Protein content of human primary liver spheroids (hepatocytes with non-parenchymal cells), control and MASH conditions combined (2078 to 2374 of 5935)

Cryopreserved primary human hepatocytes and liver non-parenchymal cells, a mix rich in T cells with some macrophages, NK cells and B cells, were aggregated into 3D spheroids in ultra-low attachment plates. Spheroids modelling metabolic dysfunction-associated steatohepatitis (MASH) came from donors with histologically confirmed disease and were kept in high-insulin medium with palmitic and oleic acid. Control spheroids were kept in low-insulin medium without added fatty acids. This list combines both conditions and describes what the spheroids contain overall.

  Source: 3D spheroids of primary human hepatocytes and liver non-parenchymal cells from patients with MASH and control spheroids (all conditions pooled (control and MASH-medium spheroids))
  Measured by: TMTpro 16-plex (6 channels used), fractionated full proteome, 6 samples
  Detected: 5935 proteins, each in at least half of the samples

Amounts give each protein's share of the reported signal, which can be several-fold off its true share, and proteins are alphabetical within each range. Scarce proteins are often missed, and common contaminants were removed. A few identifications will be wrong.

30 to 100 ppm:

| Gene | Protein |
| --- | --- |
| ABHD14B | Putative protein-lysine deacylase ABHD14B |
| ABHD2 | Monoacylglycerol lipase ABHD2 |
| ACP2 | Lysosomal acid phosphatase |
| ADD3 | Gamma-adducin |
| ADH1A | Alcohol dehydrogenase 1A |
| ADSL | Adenylosuccinate lyase |
| AFMID | Kynurenine formamidase |
| AGFG1 | Arf-GAP domain and FG repeat-containing protein 1 |
| AKR1B1 | Aldo-keto reductase family 1 member B1 |
| ALAS1 | 5-aminolevulinate synthase, non-specific, mitochondrial |
| ALG1 | Chitobiosyldiphosphodolichol beta-mannosyltransferase |
| ALG5 | Dolichyl-phosphate beta-glucosyltransferase |
| ANXA3 | Annexin A3 |
| APOC1 | Apolipoprotein C-I |
| ARAF | Serine/threonine-protein kinase A-Raf |
| ARHGDIB | Rho GDP-dissociation inhibitor 2 |
| ARHGEF12 | Rho guanine nucleotide exchange factor 12 |
| ARPC1A | Actin-related protein 2/3 complex subunit 1A |
| ARPC3 | Actin-related protein 2/3 complex subunit 3 |
| ASMTL | Probable bifunctional dTTP/UTP pyrophosphatase/methyltransferase protein |
| ATG16L1 | Autophagy-related protein 16-1 |
| ATOX1 | Copper transport protein ATOX1 |
| ATP5MK | ATP synthase F(0) complex subunit k, mitochondrial |
| ATP6V1G1 | V-type proton ATPase subunit G 1 |
| ATXN2 | Ataxin-2 |
| AUTS2 | Autism susceptibility gene 2 protein |
| BAIAP2 | BAR/IMD domain-containing adapter protein 2 |
| BCS1L | Mitochondrial chaperone BCS1 |
| BIN1 | Myc box-dependent-interacting protein 1 |
| BPNT2 | Golgi-resident adenosine 3',5'-bisphosphate 3'-phosphatase |
| BTF3L4 | Transcription factor BTF3 homolog 4 |
| BUB3 | Mitotic checkpoint protein BUB3 |
| CASK | Peripheral plasma membrane protein CASK |
| CASP6 | Caspase-6 |
| CCDC93 | Coiled-coil domain-containing protein 93 |
| CCS | Copper chaperone for superoxide dismutase |
| CD47 | Leukocyte surface antigen CD47 |
| CD59 | CD59 glycoprotein |
| CDC37L1 | Hsp90 co-chaperone Cdc37-like 1 |
| CDC5L | Cell division cycle 5-like protein |
| CDH2 | Cadherin-2 |
| CDIPT | CDP-diacylglycerol--inositol 3-phosphatidyltransferase |
| CDK11B/CDK11A | Cyclin-dependent kinase 11B |
| CHD4 | Chromodomain-helicase-DNA-binding protein 4 |
| CHP1 | Calcineurin B homologous protein 1 |
| CNPY2 | Protein canopy homolog 2 |
| COA3 | Cytochrome c oxidase assembly factor 3 homolog, mitochondrial |
| COBLL1 | Cordon-bleu protein-like 1 |
| COG3 | Conserved oligomeric Golgi complex subunit 3 |
| COG4 | Conserved oligomeric Golgi complex subunit 4 |
| COG6 | Conserved oligomeric Golgi complex subunit 6 |
| COPS6 | COP9 signalosome complex subunit 6 |
| COPS7A | COP9 signalosome complex subunit 7a |
| COQ6 | Ubiquinone biosynthesis monooxygenase COQ6, mitochondrial |
| CRK | Adapter molecule crk |
| CTBP1 | C-terminal-binding protein 1 |
| CTSK | Cathepsin K |
| CWF19L2 | CWF19-like protein 2 |
| CXADR | Coxsackievirus and adenovirus receptor |
| DAD1 | Dolichyl-diphosphooligosaccharide--protein glycosyltransferase subunit DAD1 |
| DDX18 | ATP-dependent RNA helicase DDX18 |
| DEK | Protein DEK |
| DENND4C | DENN domain-containing protein 4C |
| DERA | Deoxyribose-phosphate aldolase |
| DHX29 | ATP-dependent RNA helicase DHX29 |
| DNAJC5 | DnaJ homolog subfamily C member 5 |
| DOCK1 | Dedicator of cytokinesis protein 1 |
| DRG1 | Developmentally-regulated GTP-binding protein 1 |
| DRG2 | Developmentally-regulated GTP-binding protein 2 |
| DTX3L | E3 ubiquitin-protein ligase DTX3L |
| DTYMK | Thymidylate kinase |
| DUSP23 | Dual specificity protein phosphatase 23 |
| DUSP3 | Dual specificity protein phosphatase 3 |
| EDC4 | Enhancer of mRNA-decapping protein 4 |
| EFEMP1 | EGF-containing fibulin-like extracellular matrix protein 1 |
| EFTUD2 | 116 kDa U5 small nuclear ribonucleoprotein component |
| EIF2B4 | Translation initiation factor eIF2B subunit delta |
| EIF2B5 | Translation initiation factor eIF2B subunit epsilon |
| EIF3M | Eukaryotic translation initiation factor 3 subunit M |
| EIF4G3 | Eukaryotic translation initiation factor 4 gamma 3 |
| ELOA | Elongin-A |
| ELP3 | Elongator complex protein 3 |
| EMC2 | ER membrane protein complex subunit 2 |
| EML2 | Echinoderm microtubule-associated protein-like 2 |
| ENAH | Protein enabled homolog |
| ENPEP | Glutamyl aminopeptidase |
| EPN1 | Epsin-1 |
| ERICH5 | Glutamate-rich protein 5 |
| ESRP2 | Epithelial splicing regulatory protein 2 |
| EXOC4 | Exocyst complex component 4 |
| EXOC5 | Exocyst complex component 5 |
| EXOC7 | Exocyst complex component 7 |
| F11R | Junctional adhesion molecule A |
| FAM3C | Protein FAM3C |
| FAP | Prolyl endopeptidase FAP |
| FAT1 | Protocadherin Fat 1 |
| FAU | Ubiquitin-like FUBI-ribosomal protein eS30 fusion protein |
| FBLIM1 | Filamin-binding LIM protein 1 |
| FERMT3 | Fermitin family homolog 3 |
| FGD4 | FYVE, RhoGEF and PH domain-containing protein 4 |
| FKBP15 | FK506-binding protein 15 |
| FKBP1A | Peptidyl-prolyl cis-trans isomerase FKBP1A |
| FNBP1L | Formin-binding protein 1-like |
| GATB | Glutamyl-tRNA(Gln) amidotransferase subunit B, mitochondrial |
| GFUS | GDP-L-fucose synthase |
| GGT5 | Glutathione hydrolase 5 proenzyme |
| GLIPR2 | Golgi-associated plant pathogenesis-related protein 1 |
| GLUD2 | Glutamate dehydrogenase 2, mitochondrial |
| GMPPB | Mannose-1-phosphate guanylyltransferase catalytic subunit beta |
| GNA13 | Guanine nucleotide-binding protein subunit alpha-13 |
| GNAO1 | Guanine nucleotide-binding protein G(o) subunit alpha |
| GNG12 | Guanine nucleotide-binding protein G(I)/G(S)/G(O) subunit gamma-12 |
| GPC1 | Glypican-1 |
| GPHN | Gephyrin |
| GPT2 | Alanine aminotransferase 2 |
| GRAMD4 | GRAM domain-containing protein 4 |
| GSTZ1 | Maleylacetoacetate isomerase |
| H1-4 | Histone H1.4 |
| HAX1 | HCLS1-associated protein X-1 |
| HIP1 | Huntingtin-interacting protein 1 |
| HMGN1 | Non-histone chromosomal protein HMG-14 |
| HMGN4 | High mobility group nucleosome-binding domain-containing protein 4 |
| HPCAL1/HPCA | Hippocalcin-like protein 1 |
| HS1BP3 | HCLS1-binding protein 3 |
| IL18 | Interleukin-18 |
| IMPA1 | Inositol monophosphatase 1 |
| ITGB3 | Integrin beta-3 |
| ITSN2 | Intersectin-2 |
| JAGN1 | Protein jagunal homolog 1 |
| KDSR | 3-ketodihydrosphingosine reductase |
| KGD4 | Alpha-ketoglutarate dehydrogenase component 4 |
| KRAS | GTPase KRas |
| LANCL1 | Glutathione S-transferase LANCL1 |
| LANCL2 | LanC-like protein 2 |
| LARS2 | Leucine--tRNA ligase, mitochondrial |
| LIPA | Lysosomal acid lipase/cholesteryl ester hydrolase |
| LMCD1 | LIM and cysteine-rich domains protein 1 |
| LSR | Lipolysis-stimulated lipoprotein receptor |
| MAD1L1 | Mitotic spindle assembly checkpoint protein MAD1 |
| MAGED2 | Melanoma-associated antigen D2 |
| MAGOH/MAGOHB | Protein mago nashi homolog |
| MAPRE3 | Microtubule-associated protein RP/EB family member 3 |
| MAT2B | Methionine adenosyltransferase 2 subunit beta |
| MCEE | Methylmalonyl-CoA epimerase, mitochondrial |
| MCFD2 | Multiple coagulation factor deficiency protein 2 |
| MGAT4B | Alpha-1,3-mannosyl-glycoprotein 4-beta-N-acetylglucosaminyltransferase B |
| MICAL1 | [F-actin]-monooxygenase MICAL1 |
| MICAL3 | [F-actin]-monooxygenase MICAL3 |
| MIPEP | Mitochondrial intermediate peptidase |
| MMAB | Corrinoid adenosyltransferase MMAB |
| MON2 | Protein MON2 homolog |
| MPC2 | Mitochondrial pyruvate carrier 2 |
| MPRIP | Myosin phosphatase Rho-interacting protein |
| MRE11 | Double-strand break repair protein MRE11 |
| MRPS15 | Small ribosomal subunit protein uS15m |
| MRPS2 | Small ribosomal subunit protein uS2m |
| MRPS22 | Small ribosomal subunit protein mS22 |
| MRPS26 | Small ribosomal subunit protein mS26 |
| MRPS34 | Small ribosomal subunit protein mS34 |
| MRPS5 | Small ribosomal subunit protein uS5m |
| MTAP | S-methyl-5'-thioadenosine phosphorylase |
| MTM1 | Myotubularin |
| MTPAP | Poly(A) RNA polymerase, mitochondrial |
| MTREX | Exosome RNA helicase MTR4 |
| MTX1 | Metaxin-1 |
| NAPG | Gamma-soluble NSF attachment protein |
| NARS2 | Asparaginyl-tRNA synthetase |
| NAT10 | RNA cytidine acetyltransferase |
| NDRG1 | Protein NDRG1 |
| NDRG2 | Protein NDRG2 |
| NDUFB4 | NADH dehydrogenase [ubiquinone] 1 beta subcomplex subunit 4 |
| NDUFS6 | NADH dehydrogenase [ubiquinone] iron-sulfur protein 6, mitochondrial |
| NDUFS8 | NADH dehydrogenase [ubiquinone] iron-sulfur protein 8, mitochondrial |
| NEU1 | Sialidase-1 |
| NFS1 | Cysteine desulfurase |
| NHLRC2 | NHL repeat-containing protein 2 |
| NIBAN1 | Protein Niban 1 |
| NOC2L | Nucleolar complex protein 2 homolog |
| NOLC1 | Nucleolar and coiled-body phosphoprotein 1 |
| NPC2 | NPC intracellular cholesterol transporter 2 |
| NPTN | Neuroplastin |
| NSUN2 | RNA cytosine C(5)-methyltransferase NSUN2 |
| NT5DC1 | 5'-nucleotidase domain-containing protein 1 |
| NUDT12 | NAD-capped RNA hydrolase NUDT12 |
| NUP155 | Nuclear pore complex protein Nup155 |
| NUP214 | Nuclear pore complex protein Nup214 |
| OSBPL8 | Oxysterol-binding protein-related protein 8 |
| OTULIN | Ubiquitin thioesterase otulin |
| PARP9 | Protein mono-ADP-ribosyltransferase PARP9 |
| PBXIP1 | Pre-B-cell leukemia transcription factor-interacting protein 1 |
| PCM1 | Pericentriolar material 1 protein |
| PDCD11 | Protein RRP5 homolog |
| PELO | Protein pelota homolog |
| PI4KA | Phosphatidylinositol 4-kinase alpha |
| PITPNA | Phosphatidylinositol transfer protein alpha isoform |
| PNP | Purine nucleoside phosphorylase |
| PNPT1 | Polyribonucleotide nucleotidyltransferase 1, mitochondrial |
| POLR2B | DNA-directed RNA polymerase II subunit RPB2 |
| PPOX | Protoporphyrinogen oxidase |
| PPP1R18 | Phostensin |
| PPP3CA | Protein phosphatase 3 catalytic subunit alpha |
| PPP3R1 | Calcineurin subunit B type 1 |
| PREB | Guanine nucleotide-exchange factor SEC12 |
| PRELP | Prolargin |
| PRPF31 | U4/U6 small nuclear ribonucleoprotein Prp31 |
| PRRC2C | Protein PRRC2C |
| PSMA2 | Proteasome subunit alpha type-2 |
| PSMB9 | Proteasome subunit beta type-9 |
| PSMD10 | 26S proteasome non-ATPase regulatory subunit 10 |
| PSME3 | Proteasome activator complex subunit 3 |
| PTCD3 | Small ribosomal subunit protein mS39 |
| PTGS1 | Prostaglandin G/H synthase 1 |
| PTPA | Serine/threonine-protein phosphatase 2A activator |
| PTRH2 | Peptidyl-tRNA hydrolase 2, mitochondrial |
| PURA | Transcriptional activator protein Pur-alpha |
| PUS1 | Pseudouridylate synthase 1 homolog |
| QNG1 | Queuosine 5'-phosphate N-glycosylase/hydrolase |
| QRSL1 | Glutamyl-tRNA(Gln) amidotransferase subunit A, mitochondrial |
| QSOX1 | Sulfhydryl oxidase 1 |
| RAB17 | Ras-related protein Rab-17 |
| RAB27A | Ras-related protein Rab-27A |
| RAB5C | Ras-related protein Rab-5C |
| RABGGTA | Geranylgeranyl transferase type-2 subunit alpha |
| RAI14 | Ankycorbin |
| RALA | Ras-related protein Ral-A |
| RALBP1 | RalA-binding protein 1 |
| RAP1GDS1 | Rap1 GTPase-GDP dissociation stimulator 1 |
| RAPH1 | Ras-associated and pleckstrin homology domains-containing protein 1 |
| RBBP9 | Serine hydrolase RBBP9 |
| RBM3 | RNA-binding protein 3 |
| RECQL5 | ATP-dependent DNA helicase Q5 |
| RPA1 | Replication protein A 70 kDa DNA-binding subunit |
| RPS14 | Small ribosomal subunit protein uS11 |
| RRAS | Ras-related protein R-Ras |
| RRAS2 | Ras-related protein R-Ras2 |
| SAFB2 | Scaffold attachment factor B2 |
| SCFD2 | Sec1 family domain-containing protein 2 |
| SEC16B | Protein transport protein Sec16B |
| SEPHS2 | Selenide, water dikinase 2 |
| SEPSECS | O-phosphoseryl-tRNA(Sec) selenium transferase |
| SEPTIN8 | Septin-8 |
| SF3A2 | Splicing factor 3A subunit 2 |
| SKIC3 | Superkiller complex protein 3 |
| SLC12A7 | Solute carrier family 12 member 7 |
| SLC25A24 | Mitochondrial adenyl nucleotide antiporter SLC25A24 |
| SLC35F6 | Solute carrier family 35 member F6 |
| SLC38A3 | Sodium-coupled neutral amino acid transporter 3 |
| SLC39A7 | Zinc transporter SLC39A7 |
| SLC3A2 | Amino acid transporter heavy chain SLC3A2 |
| SLC67A1 | Solute carrier family 67 member A1 |
| SNRPA | U1 small nuclear ribonucleoprotein A |
| SNX27 | Sorting nexin-27 |
| SON | Protein SON |
| SORBS3 | Vinexin |
| SPTLC1 | Serine palmitoyltransferase 1 |
| SRPX | Sushi repeat-containing protein SRPX |
| SRSF7 | Serine/arginine-rich splicing factor 7 |
| STEAP3 | Metalloreductase STEAP3 |
| STK24 | Serine/threonine-protein kinase 24 |
| STX5 | Syntaxin-5 |
| STXBP2 | Syntaxin-binding protein 2 |
| SUMO2/SUMO4 | Small ubiquitin-related modifier 2 |
| SUPV3L1 | ATP-dependent RNA helicase SUPV3L1, mitochondrial |
| SYAP1 | Synapse-associated protein 1 |
| TATDN1 | Deoxyribonuclease TATDN1 |
| TBC1D24 | TBC1 domain family member 24 |
| TBCB | Tubulin-folding cofactor B |
| TBCD | Tubulin-specific chaperone D |
| TBK1 | Serine/threonine-protein kinase TBK1 |
| TFAM | Transcription factor A, mitochondrial |
| THUMPD1 | THUMP domain-containing protein 1 |
| THYN1 | Thymocyte nuclear protein 1 |
| TIMM50 | Mitochondrial import inner membrane translocase subunit TIM50 |
| TIPRL | TIP41-like protein |
| TJP3 | Tight junction protein ZO-3 |
| TMED1 | Transmembrane emp24 domain-containing protein 1 |
| TMEM135 | Transmembrane protein 135 |
| TMEM97 | Sigma intracellular receptor 2 |
| TMX1 | Thioredoxin-related transmembrane protein 1 |
| TNS3 | Tensin-3 |
| TOM1L1 | TOM1-like protein 1 |
| TOP1 | DNA topoisomerase 1 |
| TPD52L2 | Tumor protein D54 |
| TRNT1 | CCA tRNA nucleotidyltransferase 1, mitochondrial |
| TSG101 | Tumor susceptibility gene 101 protein |
| UBA2 | SUMO-activating enzyme subunit 2 |
| UBE4A | Ubiquitin conjugation factor E4 A |
| UCHL5 | Ubiquitin carboxyl-terminal hydrolase isozyme L5 |
| UQCC2 | Ubiquinol-cytochrome c reductase complex assembly factor 2 |
| UQCR10 | Cytochrome b-c1 complex subunit 9 |
| UQCRH/UQCRHL | Cytochrome b-c1 complex subunit 6, mitochondrial |
| USE1 | Vesicle transport protein USE1 |
| VPS50 | Syndetin |
| WASL | Actin nucleation-promoting factor WASL |
| WDR11 | WD repeat-containing protein 11 |
| YBX3 | Y-box-binding protein 3 |
| ZYX | Zyxin |